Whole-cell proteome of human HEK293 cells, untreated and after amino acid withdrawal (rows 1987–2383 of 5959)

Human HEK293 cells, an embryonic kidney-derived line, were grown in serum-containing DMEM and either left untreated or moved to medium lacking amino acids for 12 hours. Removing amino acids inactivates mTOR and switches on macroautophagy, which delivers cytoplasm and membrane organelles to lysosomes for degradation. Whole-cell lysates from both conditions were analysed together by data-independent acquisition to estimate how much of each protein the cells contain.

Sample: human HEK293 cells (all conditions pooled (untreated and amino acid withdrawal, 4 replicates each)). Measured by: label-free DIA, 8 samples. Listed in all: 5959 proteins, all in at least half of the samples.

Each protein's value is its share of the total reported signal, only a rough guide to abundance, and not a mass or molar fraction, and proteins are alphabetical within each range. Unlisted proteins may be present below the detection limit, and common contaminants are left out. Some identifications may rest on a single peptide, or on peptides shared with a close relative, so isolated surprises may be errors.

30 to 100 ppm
gene_name,protein
AARS2,"Alanine--tRNA ligase, mitochondrial"
AASDHPPT,L-aminoadipate-semialdehyde dehydrogenase-phosphopantetheinyl transferase
AATF,Protein AATF
ABHD10,"Palmitoyl-protein thioesterase ABHD10, mitochondrial"
ABI1,Abl interactor 1
ABT1,Activator of basal transcription 1
ACACA,Acetyl-CoA carboxylase 1
ACOT13,Acyl-coenzyme A thioesterase 13
ACSL4,Long-chain-fatty-acid--CoA ligase 4
ADNP,Activity-dependent neuroprotector homeobox protein
AFG2A,ATPase family gene 2 protein homolog A
AFG3L2,Mitochondrial inner membrane m-AAA protease component AFG3L2
AGFG1,Arf-GAP domain and FG repeat-containing protein 1
AKT1S1,Proline-rich AKT1 substrate 1
ALCAM,CD166 antigen
ALDH1B1,"Aldehyde dehydrogenase X, mitochondrial"
ALKBH5,RNA demethylase ALKBH5
ANAPC7,Anaphase-promoting complex subunit 7
AP3M1,AP-3 complex subunit mu-1
APIP,Methylthioribulose-1-phosphate dehydratase
APPL1,DCC-interacting protein 13-alpha
ARFGAP1,ADP-ribosylation factor GTPase-activating protein 1
ARGLU1,Arginine and glutamate-rich protein 1
ARHGAP1,Rho GTPase-activating protein 1
ARHGAP17,Rho GTPase-activating protein 17
ARHGEF7,Rho guanine nucleotide exchange factor 7
ARL3,ADP-ribosylation factor-like protein 3
ARMC1,Armadillo repeat-containing protein 1
ARMT1,Damage-control phosphatase ARMT1
ARPC1B,Actin-related protein 2/3 complex subunit 1B
ARRB2,Beta-arrestin-2
ASCC2,Activating signal cointegrator 1 complex subunit 2
ASCC3,Activating signal cointegrator 1 complex subunit 3
ASDURF,ASNSD1 upstream open reading frame protein
ASS1,Argininosuccinate synthase
ATF7IP,Activating transcription factor 7-interacting protein 1
ATL3,Atlastin-3
ATP1B1,Sodium/potassium-transporting ATPase subunit beta-1
ATP5MK,"ATP synthase F(0) complex subunit k, mitochondrial"
ATP6V1C1,V-type proton ATPase subunit C 1
BAIAP2L1,BAR/IMD domain-containing adapter protein 2-like 1
BDH2,Dehydrogenase/reductase SDR family member 6
BOD1L1,Biorientation of chromosomes in cell division protein 1-like 1
BPNT2,"Golgi-resident adenosine 3',5'-bisphosphate 3'-phosphatase"
BRWD3,Bromodomain and WD repeat-containing protein 3
C11orf98,Uncharacterized protein C11orf98
C1orf52,UPF0690 protein C1orf52
CADM1,Cell adhesion molecule 1
CALD1,Caldesmon
CAPN1,Calpain-1 catalytic subunit
CAPZA2,F-actin-capping protein subunit alpha-2
CASK,Peripheral plasma membrane protein CASK
CAT,Catalase
CCDC25,Coiled-coil domain-containing protein 25
CD81,CD81 antigen
CDC16,Cell division cycle protein 16 homolog
CDC45,Cell division control protein 45 homolog
CDK6,Cyclin-dependent kinase 6
CDK9,Cyclin-dependent kinase 9
CEP104,Centrosomal protein of 104 kDa
CEP43,Centrosomal protein 43
CFAP20,Cilia- and flagella-associated protein 20
CFAP298,Cilia- and flagella-associated protein 298
CHEK2,Serine/threonine-protein kinase Chk2
CHLSN,Protein cholesin
CHMP1A,Charged multivesicular body protein 1a
CHMP4A,Charged multivesicular body protein 4a
CIAO2B,Cytosolic iron-sulfur assembly component 2B
CMC2,COX assembly mitochondrial protein 2 homolog
CNOT2,CCR4-NOT transcription complex subunit 2
CNP,"2',3'-cyclic-nucleotide 3'-phosphodiesterase"
COPS5,COP9 signalosome complex subunit 5
COPS7B,COP9 signalosome complex subunit 7b
CPOX,"Oxygen-dependent coproporphyrinogen-III oxidase, mitochondrial"
CPSF1,Cleavage and polyadenylation specificity factor subunit 1
CREBBP,CREB-binding protein
CRNKL1,Crooked neck-like protein 1
CSNK1A1,Casein kinase I isoform alpha
CSNK1E,Casein kinase I isoform epsilon
CSNK2A2,Casein kinase II subunit alpha'
CTNNAL1,Alpha-catulin
CTSC,Dipeptidyl peptidase 1
CUL5,Cullin-5
CUTC,Copper homeostasis protein cutC homolog
CWC15,Spliceosome-associated protein CWC15 homolog
CWF19L1,CWF19-like protein 1
CYB5B,Cytochrome b5 type B
CYP51A1,Lanosterol 14-alpha demethylase
DBR1,Lariat debranching enzyme
DCK,Deoxycytidine kinase
DCPS,m7GpppX diphosphatase
DCTN4,Dynactin subunit 4
DDA1,DET1- and DDB1-associated protein 1
DDRGK1,DDRGK domain-containing protein 1
DDX10,Probable ATP-dependent RNA helicase DDX10
DDX41,Probable ATP-dependent RNA helicase DDX41
DDX54,ATP-dependent RNA helicase DDX54
DHPS,Deoxyhypusine synthase
DNAJB11,DnaJ homolog subfamily B member 11
DNAJB6,DnaJ homolog subfamily B member 6
DOCK7,Dedicator of cytokinesis protein 7
DPH2,2-(3-amino-3-carboxypropyl)histidine synthase subunit 2
DPH5,Diphthine methyl ester synthase
DUSP3,Dual specificity protein phosphatase 3
DVL2,Segment polarity protein dishevelled homolog DVL-2
DYNLT1,Dynein light chain Tctex-type 1
ECH1,"Delta(3,5)-Delta(2,4)-dienoyl-CoA isomerase, mitochondrial"
ECHDC1,Ethylmalonyl-CoA decarboxylase
EHD1,EH domain-containing protein 1
EIF4E2,Eukaryotic translation initiation factor 4E type 2
EMC8,ER membrane protein complex subunit 8
EPB41,Protein 4.1
EPN1,Epsin-1
EPS15,Epidermal growth factor receptor substrate 15
ERCC2,General transcription and DNA repair factor IIH helicase subunit XPD
ERH,Enhancer of rudimentary homolog
FAH,Fumarylacetoacetase
FAM133B,Protein FAM133B
FCF1,rRNA-processing protein FCF1 homolog
FDXR,"NADPH:adrenodoxin oxidoreductase, mitochondrial"
FIS1,Mitochondrial fission 1 protein
FTO,Alpha-ketoglutarate-dependent dioxygenase FTO
G6PD,Glucose-6-phosphate 1-dehydrogenase
GALK1,Galactokinase
GCFC2,Intron Large complex component GCFC2
GGH,Gamma-glutamyl hydrolase
GINS4,DNA replication complex GINS protein SLD5
GNAI2,Guanine nucleotide-binding protein G(i) subunit alpha-2
GNB2,Guanine nucleotide-binding protein G(I)/G(S)/G(T) subunit beta-2
GOLPH3,Golgi phosphoprotein 3
GTF2H1,General transcription factor IIH subunit 1
GTF3C1,General transcription factor 3C polypeptide 1
GTF3C2,General transcription factor 3C polypeptide 2
GTPBP1,GTP-binding protein 1
HACD3,Very-long-chain (3R)-3-hydroxyacyl-CoA dehydratase 3
HCCS,Holocytochrome c-type synthase
HECTD3,E3 ubiquitin-protein ligase HECTD3
HEXA,Beta-hexosaminidase subunit alpha
HIRIP3,HIRA-interacting protein 3
HMGN1,Non-histone chromosomal protein HMG-14
HMGN5,High mobility group nucleosome-binding domain-containing protein 5
HMOX2,Heme oxygenase 2
HNRNPLL,Heterogeneous nuclear ribonucleoprotein L-like
HP1BP3,Heterochromatin protein 1-binding protein 3
HSDL2,Hydroxysteroid dehydrogenase-like protein 2
HSPA13,Heat shock 70 kDa protein 13
HSPA6,Heat shock 70 kDa protein 6
HTRA2,"Serine protease HTRA2, mitochondrial"
IDH2,"Isocitrate dehydrogenase [NADP], mitochondrial"
IFT25,Intraflagellar transport protein 25 homolog
INTS13,Integrator complex subunit 13
IRGQ,Immunity-related GTPase family Q protein
IRS2,Insulin receptor substrate 2
ISG20L2,Interferon-stimulated 20 kDa exonuclease-like 2
JMJD6,Bifunctional arginine demethylase and lysyl-hydroxylase JMJD6
KDM2A,Lysine-specific demethylase 2A
KDM3B,Lysine-specific demethylase 3B
KLC2,Kinesin light chain 2
KPNA1,Importin subunit alpha-5
KTN1,Kinectin
KYAT3,Kynurenine--oxoglutarate transaminase 3
LAMTOR3,Ragulator complex protein LAMTOR3
LARP4B,La-related protein 4B
LDHAL6B,L-lactate dehydrogenase A-like 6B
LMAN2L,VIP36-like protein
LONP1,"Lon protease homolog, mitochondrial"
LPCAT1,Lysophosphatidylcholine acyltransferase 1
LRRFIP1,Leucine-rich repeat flightless-interacting protein 1
LYRM7,Complex III assembly factor LYRM7
M6PR,Cation-dependent mannose-6-phosphate receptor
MAP1B,Microtubule-associated protein 1B
MAP2K2,Dual specificity mitogen-activated protein kinase kinase 2
MAP7D1,MAP7 domain-containing protein 1
MCRIP1,Mapk-regulated corepressor-interacting protein 1
MDC1,Mediator of DNA damage checkpoint protein 1
MED14,Mediator of RNA polymerase II transcription subunit 14
MED4,Mediator of RNA polymerase II transcription subunit 4
METAP2,Methionine aminopeptidase 2
METTL16,RNA N(6)-adenosine-methyltransferase METTL16
MIA3,Transport and Golgi organization protein 1 homolog
MIEN1,Migration and invasion enhancer 1
MPC2,Mitochondrial pyruvate carrier 2
MPHOSPH10,U3 small nucleolar ribonucleoprotein protein MPP10
MPHOSPH6,M-phase phosphoprotein 6
MRGBP,MRG/MORF4L-binding protein
MRPL11,Large ribosomal subunit protein uL11m
MRPL2,Large ribosomal subunit protein uL2m
MRPL24,Large ribosomal subunit protein uL24m
MRPL47,Large ribosomal subunit protein uL29m
MRPL50,Large ribosomal subunit protein mL50
MRPL53,Large ribosomal subunit protein mL53
MRPL54,Large ribosomal subunit protein mL54
MRPL58,Large ribosomal subunit protein mL62
MRPL9,Large ribosomal subunit protein bL9m
MRPS10,Small ribosomal subunit protein uS10m
MRPS2,Small ribosomal subunit protein uS2m
MRPS23,Small ribosomal subunit protein mS23
MRPS30,Large ribosomal subunit protein mL65
MT-ATP6,ATP synthase F(0) complex subunit a
MTCH1,Mitochondrial carrier homolog 1
MTRR,Methionine synthase reductase
MTX2,Metaxin-2
MYO1B,Unconventional myosin-Ib
MYZAP,Myocardial zonula adherens protein
NBN,Nibrin
NCAPH2,Condensin-2 complex subunit H2
NDUFA4,Cytochrome c oxidase subunit NDUFA4
NDUFAF3,NADH dehydrogenase [ubiquinone] 1 alpha subcomplex assembly factor 3
NDUFB7,NADH dehydrogenase [ubiquinone] 1 beta subcomplex subunit 7
NDUFS2,"NADH dehydrogenase [ubiquinone] iron-sulfur protein 2, mitochondrial"
NDUFS7,"NADH dehydrogenase [ubiquinone] iron-sulfur protein 7, mitochondrial"
NDUFV1,"NADH dehydrogenase [ubiquinone] flavoprotein 1, mitochondrial"
NECAP1,Adaptin ear-binding coat-associated protein 1
NECAP2,Adaptin ear-binding coat-associated protein 2
NENF,Neudesin
NFYB,Nuclear transcription factor Y subunit beta
NFYC,Nuclear transcription factor Y subunit gamma
NGDN,Neuroguidin
NIT2,Omega-amidase NIT2
NOL6,Nucleolar protein 6
NOL7,U3 small nucleolar RNA-associated protein NOL7
NOL9,Polynucleotide 5'-hydroxyl-kinase NOL9
NOP10,H/ACA ribonucleoprotein complex subunit 3
NOP53,Ribosome biogenesis protein NOP53
NPC2,NPC intracellular cholesterol transporter 2
NPLOC4,Nuclear protein localization protein 4 homolog
NRF1,Nuclear respiratory factor 1
NSDHL,"Sterol-4-alpha-carboxylate 3-dehydrogenase, decarboxylating"
NT5C,"5'(3')-deoxyribonucleotidase, cytosolic type"
NUCKS1,Nuclear ubiquitous casein and cyclin-dependent kinase substrate 1
NUDCD1,NudC domain-containing protein 1
NUDCD2,NudC domain-containing protein 2
NUP58,Nucleoporin p58/p45
OCRL,Inositol polyphosphate 5-phosphatase OCRL
OGFOD1,Prolyl 3-hydroxylase OGFOD1
OPA1,"Dynamin-like GTPase OPA1, mitochondrial"
ORC2,Origin recognition complex subunit 2
OTULIN,Ubiquitin thioesterase otulin
P3H1,Prolyl 3-hydroxylase 1
PAFAH1B3,Platelet-activating factor acetylhydrolase IB subunit alpha1
PAK4,Serine/threonine-protein kinase PAK 4
PALM2AKAP2,PALM2-AKAP2 fusion protein
PARN,Poly(A)-specific ribonuclease PARN
PBRM1,Protein polybromo-1
PCLAF,PCNA-associated factor
PDCD2L,Programmed cell death protein 2-like
PDCL3,Phosducin-like protein 3
PDS5B,Sister chromatid cohesion protein PDS5 homolog B
PDXDC1,Pyridoxal-dependent decarboxylase domain-containing protein 1
PELO,Protein pelota homolog
PEX14,Peroxisomal membrane protein PEX14
PGM1,Phosphoglucomutase-1
PHF23,PHD finger protein 23
PLIN3,Perilipin-3
PLK1,Serine/threonine-protein kinase PLK1
PLOD1,"Procollagen-lysine,2-oxoglutarate 5-dioxygenase 1"
POGZ,Pogo transposable element with ZNF domain
POLA1,DNA polymerase alpha catalytic subunit
POLD2,DNA polymerase delta subunit 2
POLDIP2,Polymerase delta-interacting protein 2
POLE4,DNA polymerase epsilon subunit 4
POLR1G,DNA-directed RNA polymerase I subunit RPA34
POLR2D,DNA-directed RNA polymerase II subunit RPB4
POLR2G,DNA-directed RNA polymerase II subunit RPB7
POLR2H,"DNA-directed RNA polymerases I, II, and III subunit RPABC3"
POLR3A,DNA-directed RNA polymerase III subunit RPC1
POLR3C,DNA-directed RNA polymerase III subunit RPC3
POLR3F,DNA-directed RNA polymerase III subunit RPC6
POR,NADPH--cytochrome P450 reductase
PPHLN1,Periphilin-1
PPIF,"Peptidyl-prolyl cis-trans isomerase F, mitochondrial"
PPM1F,Protein phosphatase 1F
PRC1,Protein regulator of cytokinesis 1
PREB,Guanine nucleotide-exchange factor SEC12
PRIM1,DNA primase small subunit
PROCR,Endothelial protein C receptor
PRPF38B,Pre-mRNA-splicing factor 38B
PRRC1,Protein PRRC1
PSME4,Proteasome activator complex subunit 4
PTBP3,Polypyrimidine tract-binding protein 3
PUDP,Pseudouridine-5'-phosphatase
PUM2,Pumilio homolog 2
PUS1,Pseudouridylate synthase 1 homolog
PYGB,"Glycogen phosphorylase, brain form"
PYM1,Partner of Y14 and mago
RAB1B,Ras-related protein Rab-1B
RAB4A,Ras-related protein Rab-4A
RAB8B,Ras-related protein Rab-8B
RABEPK,Rab9 effector protein with kelch motifs
RABGEF1,Rab5 GDP/GTP exchange factor
RANBP9,Ran-binding protein 9
RAP1A,Ras-related protein Rap-1A
RBBP9,Serine hydrolase RBBP9
RBFOX2,RNA binding protein fox-1 homolog 2
RBM34,RNA-binding protein 34
RBM42,RNA-binding protein 42
RBMS1,"RNA-binding motif, single-stranded-interacting protein 1"
RER1,Protein RER1
RHEB,GTP-binding protein Rheb
RIC8A,Chaperone Ric-8A
RIOK1,Serine/threonine-protein kinase RIO1
RNASEH2B,Ribonuclease H2 subunit B
RNF114,E3 ubiquitin-protein ligase RNF114
RNMT,mRNA cap guanine-N(7) methyltransferase
RPIA,Ribose-5-phosphate isomerase
RPL36A,Large ribosomal subunit protein eL42
RPP25L,Ribonuclease P protein subunit p25-like protein
RPRD2,Regulation of nuclear pre-mRNA domain-containing protein 2
RPS6KB1,Ribosomal protein S6 kinase beta-1
RSRC2,Arginine/serine-rich coiled-coil protein 2
RUFY1,RUN and FYVE domain-containing protein 1
RWDD1,RWD domain-containing protein 1
SCFD1,Sec1 family domain-containing protein 1
SCML2,Sex comb on midleg-like protein 2
SCRN1,Secernin-1
SCYL1,N-terminal kinase-like protein
SDCBP,Syntenin-1
SDF2L1,Stromal cell-derived factor 2-like protein 1
SGTB,Small glutamine-rich tetratricopeptide repeat-containing protein beta
SKIC2,Superkiller complex protein 2
SLC12A2,Solute carrier family 12 member 2
SLC25A11,Mitochondrial 2-oxoglutarate/malate carrier protein
SLFN11,Schlafen family member 11
SLX9,Ribosome biogenesis protein SLX9 homolog
SMARCD1,SWI/SNF-related matrix-associated actin-dependent regulator of chromatin subfamily D member 1
SMC6,Structural maintenance of chromosomes protein 6
SNAP29,Synaptosomal-associated protein 29
SNF8,Vacuolar-sorting protein SNF8
SNX6,Sorting nexin-6
SPCS2,Signal peptidase complex subunit 2
SRA1,Steroid receptor RNA activator 1
SRCAP,Helicase SRCAP
SSNA1,Microtubule nucleation factor SSNA1
STAMBP,STAM-binding protein
STK4,Serine/threonine-protein kinase 4
STRN,Striatin
STXBP3,Syntaxin-binding protein 3
SUCLA2,"Succinate--CoA ligase [ADP-forming] subunit beta, mitochondrial"
SUPT4H1,Transcription elongation factor SPT4
SUPV3L1,"ATP-dependent RNA helicase SUPV3L1, mitochondrial"
TAB1,TGF-beta-activated kinase 1 and MAP3K7-binding protein 1
TACC3,Transforming acidic coiled-coil-containing protein 3
TBC1D13,TBC1 domain family member 13
TBC1D4,TBC1 domain family member 4
TBRG4,FAST kinase domain-containing protein 4
TCAF1,TRPM8 channel-associated factor 1
TELO2,Telomere length regulation protein TEL2 homolog
TEX10,Testis-expressed protein 10
TFCP2,Alpha-globin transcription factor CP2
TFIP11,Tuftelin-interacting protein 11
THOC6,THO complex subunit 6
TKFC,Triokinase/FMN cyclase
TM9SF2,Transmembrane 9 superfamily member 2
TM9SF4,Transmembrane 9 superfamily member 4
TMA16,Translation machinery-associated protein 16
TMEM123,Porimin
TMX3,Protein disulfide-isomerase TMX3
TNPO3,Transportin-3
TOP2B,DNA topoisomerase 2-beta
TPBG,Trophoblast glycoprotein
TPD52,Tumor protein D52
TRAF2,TNF receptor-associated factor 2
TRMT112,Multifunctional methyltransferase subunit TRM112-like protein
TTC5,Tetratricopeptide repeat protein 5
TUBAL3,Tubulin alpha chain-like 3
TUBGCP3,Gamma-tubulin complex component 3
TWF2,Twinfilin-2
TXNL4A,Thioredoxin-like protein 4A
UBAP2,Ubiquitin-associated protein 2
UBL4A,Ubiquitin-like protein 4A
UBR7,Putative E3 ubiquitin-protein ligase UBR7
UNG,Uracil-DNA glycosylase
UQCRC2,"Cytochrome b-c1 complex subunit 2, mitochondrial"
URB1,Nucleolar pre-ribosomal-associated protein 1
URB2,Unhealthy ribosome biogenesis protein 2 homolog
USP13,Ubiquitin carboxyl-terminal hydrolase 13
USP16,Ubiquitin carboxyl-terminal hydrolase 16
USP47,Ubiquitin carboxyl-terminal hydrolase 47
UTP6,U3 small nucleolar RNA-associated protein 6 homolog
VAPB,Vesicle-associated membrane protein-associated protein B/C
VPS4A,Vacuolar protein sorting-associated protein 4A
WDR4,tRNA (guanine-N(7)-)-methyltransferase non-catalytic subunit WDR4
WDR74,WD repeat-containing protein 74
WIZ,Protein Wiz
WNK1,Serine/threonine-protein kinase WNK1
XRCC1,DNA repair protein XRCC1
YJU2,Splicing factor YJU2
YLPM1,YLP motif-containing protein 1
YRDC,Threonylcarbamoyl-AMP synthase
YTHDC2,3'-5' RNA helicase YTHDC2
ZC3H13,Zinc finger CCCH domain-containing protein 13
ZMYM4,Zinc finger MYM-type protein 4
ZNF346,Zinc finger protein 346
ZNF706,Zinc finger protein 706
ZNHIT2,Zinc finger HIT domain-containing protein 2
ZPR1,Zinc finger protein ZPR1
ZWINT,Outer kinetochore KNL1 complex subunit ZWINT